## Signal transducing adapter molecule 2 (stam2), Danio rerio [A8WI00]

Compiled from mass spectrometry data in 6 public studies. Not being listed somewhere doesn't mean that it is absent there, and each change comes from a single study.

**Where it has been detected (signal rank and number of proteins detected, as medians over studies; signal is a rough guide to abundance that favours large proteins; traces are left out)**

  embryo  #700 of 3800 (1 study)
  larval trunk  #1300 of 5700 (1 study)
  atrium  #1900 of 5300 (1 study)
  ventricle  #1900 of 5000 (1 study)
  liver  #2200 of 5200 (1 study)
  sperm  #2700 of 4700 (1 study)
  PAC2 cells  #3800 of 6400 (1 study)